MMP2 (72 kDa type IV collagenase), Bos taurus

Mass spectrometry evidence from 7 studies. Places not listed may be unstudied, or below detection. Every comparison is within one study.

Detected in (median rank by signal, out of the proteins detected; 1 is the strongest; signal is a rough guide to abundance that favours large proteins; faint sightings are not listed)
* long bone — rank 46 of 90 (1 study)
* vitreous humor — rank 750 of 1200 (1 study)
* myoblasts — rank 2100 of 4800 (1 study)

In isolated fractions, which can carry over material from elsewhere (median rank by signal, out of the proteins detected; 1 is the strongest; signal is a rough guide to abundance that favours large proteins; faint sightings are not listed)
* bone, hydroxylamine extract — rank 72 of 410 (1 study)
* bone, guanidine HCl extract — rank 99 of 620 (1 study)
* ovarian medulla, decellularized extracellular matrix — rank 520 of 2200 (1 study)
* ovarian cortex, decellularized extracellular matrix — rank 540 of 1900 (1 study)

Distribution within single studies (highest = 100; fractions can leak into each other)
* ovarian medulla decellularized extracellular matrix 100, ovarian cortex decellularized extracellular matrix 86, endometrium decellularized extracellular matrix 28, oviduct decellularized extracellular matrix 16

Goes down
* culture medium of knee articular cartilage explants from 1-2-week-old calves; TNFα/IL-6/sIL-6R cytokines vs untreated: 2.8x (n=3)
* culture medium of knee articular cartilage explants from 1-2-week-old calves; injury plus cytokines vs untreated: 2.2x (n=3)
* small extracellular vesicles isolated by ultracentrifugation from foetal bovine serum; heat inactivation after EV depletion vs no heat inactivation: 1.8x (n=3)
* small extracellular vesicles isolated by ultracentrifugation from foetal bovine serum; heat inactivation after EV depletion vs heat inactivation before EV depletion: 2.7x (n=3)